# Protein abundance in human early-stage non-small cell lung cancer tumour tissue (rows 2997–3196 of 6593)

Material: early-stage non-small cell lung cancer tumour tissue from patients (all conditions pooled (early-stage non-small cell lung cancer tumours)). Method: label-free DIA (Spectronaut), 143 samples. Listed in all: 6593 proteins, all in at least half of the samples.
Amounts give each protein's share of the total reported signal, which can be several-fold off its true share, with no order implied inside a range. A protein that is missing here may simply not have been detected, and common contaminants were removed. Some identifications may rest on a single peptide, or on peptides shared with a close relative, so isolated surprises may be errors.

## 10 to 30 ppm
gene	protein_name
AACS	Acetoacetyl-CoA synthetase
ABRAXAS2	BRISC complex subunit Abraxas 2
ACAT2	Acetyl-CoA acetyltransferase, cytosolic
ACTR10	Actin-related protein 10
ADSL	Adenylosuccinate lyase
ALG2	Alpha-1,3/1,6-mannosyltransferase ALG2
ANAPC7	Anaphase-promoting complex subunit 7
ANO10	Anoctamin-10
ANXA8	Annexin A8
AP2S1	AP-2 complex subunit sigma
APOL1	Apolipoprotein L1
APOOL	MICOS complex subunit MIC27
AQR	RNA helicase aquarius
ARIH1	E3 ubiquitin-protein ligase ARIH1
ARL6IP6	ADP-ribosylation factor-like protein 6-interacting protein 6
ASMTL	Probable bifunctional dTTP/UTP pyrophosphatase/methyltransferase protein
ATE1	Arginyl-tRNA--protein transferase 1
ATL2	Atlastin-2
BAIAP2	BAR/IMD domain-containing adapter protein 2
BCKDK	Branched-chain alpha-ketoacid dehydrogenase kinase
BDH1	D-beta-hydroxybutyrate dehydrogenase, mitochondrial
BRIX1	Ribosome biogenesis protein BRX1 homolog
BSCL2	Seipin
C8G	Complement component C8 gamma chain
C9orf78	Splicing factor C9orf78
CARHSP1	Calcium-regulated heat-stable protein 1
CASP2	Caspase-2
CASP4	Caspase-4
CBX5	Chromobox protein homolog 5
CCDC50	Coiled-coil domain-containing protein 50
CCDC88A	Girdin
CD248	Endosialin
CDC5L	Cell division cycle 5-like protein
CDIPT	CDP-diacylglycerol--inositol 3-phosphatidyltransferase
CHPF	Chondroitin sulfate synthase 2
CISD1	CDGSH iron-sulfur domain-containing protein 1
CIT	Citron Rho-interacting kinase
CMPK2	UMP-CMP kinase 2, mitochondrial
COG2	Conserved oligomeric Golgi complex subunit 2
COPS7A	COP9 signalosome complex subunit 7a
CRP	C-reactive protein
CRYZL1	Quinone oxidoreductase-like protein 1
CTDSP1	Carboxy-terminal domain RNA polymerase II polypeptide A small phosphatase 1
CYB561	Transmembrane ascorbate-dependent reductase CYB561
DAPK1	Death-associated protein kinase 1
DDX47	Probable ATP-dependent RNA helicase DDX47
DNAH2	Dynein axonemal heavy chain 2
DOCK8	Dedicator of cytokinesis protein 8
DPYSL4	Dihydropyrimidinase-related protein 4
DYSF	Dysferlin
ECHDC3	Enoyl-CoA hydratase domain-containing protein 3, mitochondrial
EGLN1	Egl nine homolog 1
EMG1	Ribosomal RNA small subunit methyltransferase NEP1
EPS8	Epidermal growth factor receptor kinase substrate 8
EXOC8	Exocyst complex component 8
FITM2	Acyl-coenzyme A diphosphatase FITM2
FMR1	Fragile X messenger ribonucleoprotein 1
FOLR1	Folate receptor alpha
GALNT3	Polypeptide N-acetylgalactosaminyltransferase 3
GCC2	GRIP and coiled-coil domain-containing protein 2
GCDH	Glutaryl-CoA dehydrogenase, mitochondrial
GCSH	Glycine cleavage system H protein, mitochondrial
GGCX	Vitamin K-dependent gamma-carboxylase
GIT2	ARF GTPase-activating protein GIT2
GNAZ	Guanine nucleotide-binding protein G(z) subunit alpha
GPR180	Integral membrane protein GPR180
GSDME	Gasdermin-E
GZMK	Granzyme K
HAS3	Hyaluronan synthase 3
HBG1	Hemoglobin subunit gamma-1
HCCS	Holocytochrome c-type synthase
HCK	Tyrosine-protein kinase HCK
HGFAC	Hepatocyte growth factor activator serine protease
HLA-DMB	HLA class II histocompatibility antigen, DM beta chain
HMGN3	High mobility group nucleosome-binding domain-containing protein 3
HNRNPA0	Heterogeneous nuclear ribonucleoprotein A0
HSPA4L	Heat shock 70 kDa protein 4L
IGHV3-13	Immunoglobulin heavy variable 3-13
IGHV3-74	Immunoglobulin heavy variable 3-74
IL10	Interleukin-10
IMPA2	Inositol monophosphatase 2
INMT	Indolethylamine N-methyltransferase
IRAG2	Inositol 1,4,5-triphosphate receptor associated 2
ITGB5	Integrin beta-5
JARID2	Protein Jumonji
KLC2	Kinesin light chain 2
LAGE3	EKC/KEOPS complex subunit LAGE3
LGALS8	Galectin-8
LRRC8E	Volume-regulated anion channel subunit LRRC8E
LSR	Lipolysis-stimulated lipoprotein receptor
LUC7L3	Luc7-like protein 3
LZTFL1	Leucine zipper transcription factor-like protein 1
MAN1A2	Mannosyl-oligosaccharide 1,2-alpha-mannosidase IB
MAP2K2	Dual specificity mitogen-activated protein kinase kinase 2
MAP3K2	Mitogen-activated protein kinase kinase kinase 2
MAP3K8	Mitogen-activated protein kinase kinase kinase 8
MDK	Midkine
MICAL1	[F-actin]-monooxygenase MICAL1
MICALL2	MICAL-like protein 2
MOV10	Helicase MOV-10
MRPL13	Large ribosomal subunit protein uL13m
MRPL4	Large ribosomal subunit protein uL4m
MRPS15	Small ribosomal subunit protein uS15m
MSI2	RNA-binding protein Musashi homolog 2
MT-ND2	NADH-ubiquinone oxidoreductase chain 2
MTAP	S-methyl-5'-thioadenosine phosphorylase
MTX2	Metaxin-2
MVK	Mevalonate kinase
MYO1F	Unconventional myosin-If
NAGLU	Alpha-N-acetylglucosaminidase
NCBP2	Nuclear cap-binding protein subunit 2
NECAP1	Adaptin ear-binding coat-associated protein 1
NECAP2	Adaptin ear-binding coat-associated protein 2
NECTIN2	Nectin-2
NIF3L1	NIF3-like protein 1
NISCH	Nischarin
NKIRAS2	NF-kappa-B inhibitor-interacting Ras-like protein 2
NOSIP	Nitric oxide synthase-interacting protein
NT5DC2	5'-nucleotidase domain-containing protein 2
NUCB2	Nucleobindin-2
ODAD4	Outer dynein arm-docking complex subunit 4
OSBPL11	Oxysterol-binding protein-related protein 11
OXA1L	Mitochondrial inner membrane protein OXA1L
P3H1	Prolyl 3-hydroxylase 1
P4HA2	Prolyl 4-hydroxylase subunit alpha-2
PDCD11	Protein RRP5 homolog
PDCD5	Programmed cell death protein 5
PDE4D	3',5'-cyclic-AMP phosphodiesterase 4D
PDK3	[Pyruvate dehydrogenase (acetyl-transferring)] kinase isozyme 3, mitochondrial
PEX16	Peroxisomal membrane protein PEX16
PFDN2	Prefoldin subunit 2
PIP4K2C	Phosphatidylinositol 5-phosphate 4-kinase type-2 gamma
PKP1	Plakophilin-1
POLR2A	RNA polymerase II subunit A
PPFIBP1	Liprin-beta-1
PPP1R12C	Protein phosphatase 1 regulatory subunit 12C
PPP6C	Serine/threonine-protein phosphatase 6 catalytic subunit
PPP6R3	Serine/threonine-protein phosphatase 6 regulatory subunit 3
PRKCD	Protein kinase C delta type
PSMG2	Proteasome assembly chaperone 2
PTPRE	Receptor-type tyrosine-protein phosphatase epsilon
RAB1B	Ras-related protein Rab-1B
RAB27B	Ras-related protein Rab-27B
RAB33B	Ras-related protein Rab-33B
RAI14	Ankycorbin
RBCK1	RanBP-type and C3HC4-type zinc finger-containing protein 1
RBM3	RNA-binding protein 3
RETN	Resistin
RHOC	Rho-related GTP-binding protein RhoC
RIMOC1	RAB7A-interacting MON1-CCZ1 complex subunit 1
RPAP3	RNA polymerase II-associated protein 3
RRM1	Ribonucleoside-diphosphate reductase large subunit
RTKN	Rhotekin
RUNDC3A	RUN domain-containing protein 3A
RYBP	RING1 and YY1-binding protein
S100A11	Protein S100-A11
S100A2	Protein S100-A2
SCAMP1	Secretory carrier-associated membrane protein 1
SDSL	Serine dehydratase-like
SEC24B	Protein transport protein Sec24B
SEMA4B	Semaphorin-4B
SEPTIN10	Septin-10
SERPINI1	Neuroserpin
SETD3	Actin-histidine N-methyltransferase
SHOC2	Leucine-rich repeat protein SHOC-2
SIRPA	Tyrosine-protein phosphatase non-receptor type substrate 1
SLMAP	Sarcolemmal membrane-associated protein
SMAP	Small acidic protein
SMIM20	Small integral membrane protein 20
SNCA	Alpha-synuclein
SOD3	Extracellular superoxide dismutase [Cu-Zn]
SORBS1	Sorbin and SH3 domain-containing protein 1
SRPK1	SRSF protein kinase 1
SRSF7	Serine/arginine-rich splicing factor 7
STRBP	Spermatid perinuclear RNA-binding protein
STRN	Striatin
SVIL	Supervillin
SYK	Tyrosine-protein kinase SYK
TBL3	Transducin beta-like protein 3
TIA1	Cytotoxic granule associated RNA binding protein TIA1
TMED3	Transmembrane emp24 domain-containing protein 3
TMEM258	Dolichyl-diphosphooligosaccharide--protein glycosyltransferase subunit TMEM258
TMEM65	Transmembrane protein 65
TPMT	Thiopurine S-methyltransferase
TRIM2	Tripartite motif-containing protein 2
TRIOBP	TRIO and F-actin-binding protein
TRMT10C	tRNA methyltransferase 10 homolog C
UAP1	UDP-N-acetylhexosamine pyrophosphorylase
UBE3C	Ubiquitin-protein ligase E3C
UBL5	Ubiquitin-like protein 5
UBR7	Putative E3 ubiquitin-protein ligase UBR7
UFSP2	Ufm1-specific protease 2
VPS25	Vacuolar protein-sorting-associated protein 25
VPS4B	Vacuolar protein sorting-associated protein 4B
VWA1	von Willebrand factor A domain-containing protein 1
XKRX	XK-related protein 2
XPO4	Exportin-4
XRCC1	DNA repair protein XRCC1
ZFPL1	Zinc finger protein-like 1
ZNF512	Zinc finger protein 512